# HNRNPR, HNRNPR protein in Bos taurus

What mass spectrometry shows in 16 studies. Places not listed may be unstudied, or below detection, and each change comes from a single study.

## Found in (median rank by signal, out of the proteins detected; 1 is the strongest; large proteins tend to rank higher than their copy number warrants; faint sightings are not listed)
- arcuate nucleus	#230 of 4300 (1 study)
- anterior pituitary	#220 of 3800 (1 study)
- granulosa cells	#310 of 4100 (1 study)
- MDBK cells (Bos taurus with Caprine alphaherpesvirus 1)	#330 of 3100 (1 study)
- MDBK cells	#340 of 3100 (1 study)
- myoblasts	#500 of 4800 (1 study)
- blastocyst	#360 of 2200 (2 studies, 270 to 450)
- testis	#510 of 4400 (1 study)
- cumulus cells	#450 of 2100 (1 study)
- kidney	#810 of 5200 (1 study)
- rumen epithelium	#720 of 3000 (1 study)
- corpus luteum	#800 of 1700 (1 study)
- submandibular gland	#1100 of 3100 (1 study)
- embryo	#1100 of 1700 (1 study)

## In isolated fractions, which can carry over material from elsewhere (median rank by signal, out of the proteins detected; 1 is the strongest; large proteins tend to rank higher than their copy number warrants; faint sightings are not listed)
- endometrium, decellularized extracellular matrix	#260 of 1900 (1 study)
- ovarian medulla, decellularized extracellular matrix	#360 of 2200 (1 study)
- ovarian cortex, decellularized extracellular matrix	#360 of 1900 (1 study)
- uterine fluid, extracellular vesicles	#300 of 1200 (1 study)
- oviduct, decellularized extracellular matrix	#520 of 2500 (1 study)

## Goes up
- blastocyst vs 8-12 cell stage [pools of 4 in vivo-developed embryos from Holstein donor cows]: quantified only in blastocyst (n=4)

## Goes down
- pregnancy month >7 vs month 1-2 [corpus luteum of German Fleckvieh dairy cows]: 3.5-fold (n=8)

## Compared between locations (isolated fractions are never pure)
- endometrium vs oviduct [Bos taurus decellularized extracellular matrix]: 1.8-fold higher (n=10)